== Hivep2 Transcription factor HIVEP2, Mus musculus [Q3UHF7] ==

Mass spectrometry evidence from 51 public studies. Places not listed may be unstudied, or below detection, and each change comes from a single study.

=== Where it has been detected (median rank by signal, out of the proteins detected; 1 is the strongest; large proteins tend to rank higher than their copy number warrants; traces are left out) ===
• cortical GFP-negative cells [#1000 of 4700 (1 study)]
• adipose tissue [#1200 of 6500 (1 study)]
• thymus [#1800 of 8000 (1 study)]
• naive CD4+ T cells [#1600 of 4500 (1 study)]
• small intestine [#2400 of 6900 (1 study)]
• subcutaneous white adipose tissue [#2200 of 6100 (1 study)]
• dentate gyrus [#2000 of 4700 (1 study)]
• MutuDC cells [#2600 of 6400 (1 study)]
• gonadal adipose tissue [#2600 of 6400 (1 study)]
• spleen B cells [#2500 of 5300 (1 study)]
• hippocampus [#3200 of 6300 (8 studies, middle half 3100 to 3900)]
• activated CD4+ T cells [#2800 of 4800 (1 study)]
• Th17 cells [#3300 of 6000 (1 study)]
• embryonic cerebral cortex [#3300 of 6200 (2 studies, 3100 to 3500)]
• brain [#3900 of 8400 (4 studies, 3500 to 4400)]
• naive CD8+ T cells [#3000 of 4300 (1 study)]
• cerebellum [#3800 of 6500 (2 studies, 3200 to 4300)]
• ovary [#4300 of 7900 (1 study)]
• cortical neurons [#4100 of 7000 (2 studies, 3200 to 5100)]
• CD8+ T cells [#4000 of 6500 (1 study)]
• hepatoma cells [#4900 of 8600 (1 study)]
• mast cells [#4300 of 6600 (1 study)]
• CD4+ T cells [#4700 of 7100 (3 studies, 3700 to 5100)]
• glomeruli [#6300 of 9700 (1 study)]

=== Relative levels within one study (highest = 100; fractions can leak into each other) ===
• cerebellum 100, hippocampus 13, cerebral cortex 10
• kidney 100, subcutaneous white adipose tissue 91, gonadal adipose tissue 74, lung 70, down to brain 38

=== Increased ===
• TLR9 ligand added vs none, in wild-type B cells stimulated with anti-IgM and anti-CD40 [splenic CD23+ B cells from mice, purified and stimulated in vitro]: 1.6x (n=4)
• TLR9 ligand added vs none, in Rock1 knockout B cells stimulated with anti-IgM and anti-CD40 [splenic CD23+ B cells from mice, purified and stimulated in vitro]: 1.8x (n=4)
• Ctu1 knockout vs control, both with 50 nM rapamycin [mouse EPP2 pancreatic cancer cells with doxycycline-induced Cas9]: 1.8x (n=5)
• Elp3 knockout vs control, both with 50 nM rapamycin [mouse EPP2 pancreatic cancer cells with doxycycline-induced Cas9]: 2x (n=5)
• E15.5 vs E14 [neocortex lysate of CD-1 mice]: 2.9x (n=3)

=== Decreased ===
• activated vs naive [primary B cells from mouse lymph nodes]: 5.9x (n=3)
• LPS and IL-4 (24 h) vs naive [CD19+ B cells sorted from lymph nodes of adult C57BL/6 mice]: 2.2x (n=3)
• anti-CD40 + IL-4 (40 h) vs naive [B cells purified from lymph nodes of adult C57BL/6 mice]: 1.7x (n=3)
• anti-IgM (40 h) vs naive [B cells purified from lymph nodes of adult C57BL/6 mice]: 4.8x (n=3)
• anti-IgM + anti-CD40 (40 h) vs naive [B cells purified from lymph nodes of adult C57BL/6 mice]: 4.3x (n=3)
• anti-IgM + anti-CD40 + IL-4 (40 h) vs naive [B cells purified from lymph nodes of adult C57BL/6 mice]: 4.1x (n=3)
• anti-IgM + IL-4 (40 h) vs naive [B cells purified from lymph nodes of adult C57BL/6 mice]: 2.2x (n=3)
• CD3/CD28 activation for 24 h vs non-stimulated, empty vector [primary CD4+ T cells from mice transduced with an empty vector]: 2.4x (n=4)
• CD3/CD28 activation for 48 h vs non-stimulated, empty vector [primary CD4+ T cells from mice transduced with an empty vector]: 2.1x (n=4)
• CD3/CD28 stimulation for 48 h vs not stimulated, Foxk1 knockout [CD8+ T cells from wild-type mice]: 2.4x (n=4)
• pilocarpine-induced status epilepticus vs mock treatment, both 4 h after, diazepam given to both [hippocampus of adult male C57BL/6N mice]: 1.4x (n=4)
• pilocarpine-induced status epilepticus vs mock treatment, both 24 h after, diazepam given to both [hippocampus of adult male C57BL/6N mice]: 1.5x (n=4)
• IL-4 and IL-33 vs untreated [cultured primary mouse mast cells]: 1.6x (n=4)
• IgE, IL-4 and IL-33 vs untreated [cultured primary mouse mast cells]: 1.7x (n=4)
• cold (5 °C) vs thermoneutral (30 °C), 3 weeks [subcutaneous white adipose tissue of male C57BL/6J mice]: 1.6x (n=5)

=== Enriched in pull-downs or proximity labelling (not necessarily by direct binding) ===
• BMAL1 pull-down vs IgG control, ZT7 [chromatin immunoprecipitates from formaldehyde-crosslinked liver of C57BL/6N mice]: quantified only in BMAL1 ZT7 (n=4)

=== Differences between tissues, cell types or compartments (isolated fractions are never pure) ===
• dorsal spinal cord vs dorsal root ganglia [Mus musculus]: 3.3x higher (n=6)

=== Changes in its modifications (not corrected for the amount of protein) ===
• S1042 phosphorylation (Q3UHF7): pilocarpine-induced status epilepticus vs mock treatment, both 4 h after, diazepam given to both [hippocampus of adult male C57BL/6N mice]: 1.4x lower (n=4)
• S1077 phosphorylation (Q3UHF7): 450 mOsm/l medium vs 350 mOsm/l control, both at 37 °C [quiescent primary lung fibroblasts from mice, grown to confluence in culture]: 1.4x higher (n=2)
• S1081 phosphorylation (Q3UHF7): chronic insulin vs untreated, both insulin-stimulated [mouse 3T3-L1 adipocytes differentiated in culture]: 1.7x lower (n=4)
• S1081 phosphorylation (Q3UHF7): pilocarpine-induced status epilepticus vs mock treatment, both 4 h after, diazepam given to both [hippocampus of adult male C57BL/6N mice]: 1.3x lower (n=4)
• S1490 phosphorylation (Q3UHF7): high KCl (56 mM, 5 min) vs low KCl (5.6 mM, 5 min) [cultured hippocampal neurons from mouse embryos (DIV21)]: 1.9x higher (n=4)
• S1490 phosphorylation (Q3UHF7): pilocarpine-induced status epilepticus vs mock treatment, both 4 h after, diazepam given to both [hippocampus of adult male C57BL/6N mice]: 2.1x lower (n=4)
• S1541 phosphorylation (Q3UHF7): pilocarpine-induced status epilepticus vs mock treatment, both 4 h after, diazepam given to both [hippocampus of adult male C57BL/6N mice]: 1.9x lower (n=4)
• S1544 phosphorylation (Q3UHF7): norepinephrine (30 min) vs untreated [isolated pancreatic islets of mice]: 1.3x lower (n=3)
• S169 phosphorylation (Q3UHF7): dexamethasone vs untreated, both insulin-stimulated [mouse 3T3-L1 adipocytes differentiated in culture]: 4.7x lower (n=4)
• S169 phosphorylation (Q3UHF7): dexamethasone vs untreated, both unstimulated [mouse 3T3-L1 adipocytes differentiated in culture]: 2.7x lower (n=4)
• S1921 phosphorylation (Q3UHF7): 32 °C vs 37 °C, both in 350 mOsm/l medium [quiescent primary lung fibroblasts from mice, grown to confluence in culture]: 1.6x higher (n=2)
• S1993 phosphorylation (Q3UHF7): pilocarpine-induced status epilepticus vs mock treatment, both 4 h after, diazepam given to both [hippocampus of adult male C57BL/6N mice]: 1.4x lower (n=4)
• S1993 phosphorylation (Q3UHF7): pilocarpine-induced status epilepticus vs mock treatment, both 24 h after, diazepam given to both [hippocampus of adult male C57BL/6N mice]: 1.6x lower (n=4)
• S2043 phosphorylation (Q3UHF7): 32 °C vs 37 °C, both in 350 mOsm/l medium [quiescent primary lung fibroblasts from mice, grown to confluence in culture]: 1.6x higher (n=2)
• S2067 phosphorylation (Q3UHF7): 450 mOsm/l medium vs 350 mOsm/l control, both at 37 °C [quiescent primary lung fibroblasts from mice, grown to confluence in culture]: 1.8x higher (n=2)
• S2295 phosphorylation (Q3UHF7): 32 °C vs 37 °C, both in 350 mOsm/l medium [quiescent primary lung fibroblasts from mice, grown to confluence in culture]: 1.5x higher (n=2)
• S2397 phosphorylation (Q3UHF7): pilocarpine-induced status epilepticus vs mock treatment, both 4 h after, diazepam given to both [hippocampus of adult male C57BL/6N mice]: 1.8x lower (n=4)
• S2408 phosphorylation (Q3UHF7): dexamethasone vs untreated, both insulin-stimulated [mouse 3T3-L1 adipocytes differentiated in culture]: 2.7x lower (n=4)
• S2409 phosphorylation (Q3UHF7): dexamethasone vs untreated, both insulin-stimulated [mouse 3T3-L1 adipocytes differentiated in culture]: 3.4x lower (n=4)
• S2409 phosphorylation (Q3UHF7): pilocarpine-induced status epilepticus vs mock treatment, both 4 h after, diazepam given to both [hippocampus of adult male C57BL/6N mice]: 1.7x lower (n=4)
• S2413 phosphorylation (Q3UHF7): dexamethasone vs untreated, both insulin-stimulated [mouse 3T3-L1 adipocytes differentiated in culture]: 5x lower (n=4)
• S2413 phosphorylation (Q3UHF7): dexamethasone vs untreated, both unstimulated [mouse 3T3-L1 adipocytes differentiated in culture]: 2.9x lower (n=4)
• S2415 phosphorylation (Q3UHF7): dexamethasone vs untreated, both insulin-stimulated [mouse 3T3-L1 adipocytes differentiated in culture]: 2.7x lower (n=4)
• S2415 phosphorylation (Q3UHF7): pilocarpine-induced status epilepticus vs mock treatment, both 4 h after, diazepam given to both [hippocampus of adult male C57BL/6N mice]: 1.5x lower (n=4)
• S2415 phosphorylation (Q3UHF7): pilocarpine-induced status epilepticus vs mock treatment, both 24 h after, diazepam given to both [hippocampus of adult male C57BL/6N mice]: 1.3x lower (n=4)
• S2423 phosphorylation (Q3UHF7): insulin (100 nM, 10 min) vs no insulin, in dexamethasone-treated cells [mouse 3T3-L1 adipocytes differentiated in culture]: 3.4x lower (n=4)
• S314 phosphorylation (Q3UHF7): pilocarpine-induced status epilepticus vs mock treatment, both 4 h after, diazepam given to both [hippocampus of adult male C57BL/6N mice]: 1.4x lower (n=4)
• S41 phosphorylation (Q3UHF7): pilocarpine-induced status epilepticus vs mock treatment, both 4 h after, diazepam given to both [hippocampus of adult male C57BL/6N mice]: 1.5x lower (n=4)
• S412 phosphorylation (Q3UHF7): 32 °C vs 37 °C, both in 350 mOsm/l medium [quiescent primary lung fibroblasts from mice, grown to confluence in culture]: 1.4x higher (n=2)
• S565 phosphorylation (Q3UHF7): dexamethasone vs untreated, both insulin-stimulated [mouse 3T3-L1 adipocytes differentiated in culture]: 6.6x lower (n=4)
• S565 phosphorylation (Q3UHF7): dexamethasone vs untreated, both unstimulated [mouse 3T3-L1 adipocytes differentiated in culture]: 5.5x lower (n=4)
• S565 phosphorylation (Q3UHF7): Fgfr2 lacking exon 18 overexpression vs GFP [mouse NMuMG mammary epithelial cells stably expressing the indicated construct]: 2.2x higher (n=4)
• S620 phosphorylation (Q3UHF7): insulin (100 nM, 10 min) vs no insulin, in control cells [mouse 3T3-L1 adipocytes differentiated in culture]: 2.8x higher (n=6)
• S620 phosphorylation (Q3UHF7): insulin (100 nM, 10 min) vs no insulin, in MPQ-treated cells [mouse 3T3-L1 adipocytes differentiated in culture]: 3.4x higher (n=4)
• S620 phosphorylation (Q3UHF7): insulin (100 nM, 10 min) vs no insulin, in antimycin A-treated cells [mouse 3T3-L1 adipocytes differentiated in culture]: 2.3x higher (n=4)
• S620 phosphorylation (Q3UHF7): chronic insulin vs untreated, both insulin-stimulated [mouse 3T3-L1 adipocytes differentiated in culture]: 3x lower (n=4)
• S620 phosphorylation (Q3UHF7): dexamethasone vs untreated, both insulin-stimulated [mouse 3T3-L1 adipocytes differentiated in culture]: 3.7x lower (n=4)
• S764 phosphorylation (Q3UHF7): dexamethasone vs untreated, both insulin-stimulated [mouse 3T3-L1 adipocytes differentiated in culture]: 3.7x lower (n=4)
• S764 phosphorylation (Q3UHF7): dexamethasone vs untreated, both unstimulated [mouse 3T3-L1 adipocytes differentiated in culture]: 2.9x lower (n=4)
• S792 phosphorylation (Q3UHF7): dexamethasone vs untreated, both insulin-stimulated [mouse 3T3-L1 adipocytes differentiated in culture]: 2.9x lower (n=4)
• S792 phosphorylation (Q3UHF7): dexamethasone vs untreated, both unstimulated [mouse 3T3-L1 adipocytes differentiated in culture]: 2.3x lower (n=4)
• S811 phosphorylation (Q3UHF7): dexamethasone vs untreated, both insulin-stimulated [mouse 3T3-L1 adipocytes differentiated in culture]: 4.7x lower (n=4)
• S943 phosphorylation (Q3UHF7): dexamethasone vs untreated, both unstimulated [mouse 3T3-L1 adipocytes differentiated in culture]: 4.7x lower (n=4)
• S946 phosphorylation (Q3UHF7): dexamethasone vs untreated, both insulin-stimulated [mouse 3T3-L1 adipocytes differentiated in culture]: 7x lower (n=4)
• S946 phosphorylation (Q3UHF7): dexamethasone vs untreated, both unstimulated [mouse 3T3-L1 adipocytes differentiated in culture]: 3.2x lower (n=4)
• T812 phosphorylation (Q3UHF7): dexamethasone vs untreated, both unstimulated [mouse 3T3-L1 adipocytes differentiated in culture]: 6.5x lower (n=4)
• T918 phosphorylation (Q3UHF7): day 3 vs day 1 after plating, Erk1 R84H [mouse NIH3T3 cell clones stably expressing human Erk1]: 3.8x lower (n=3)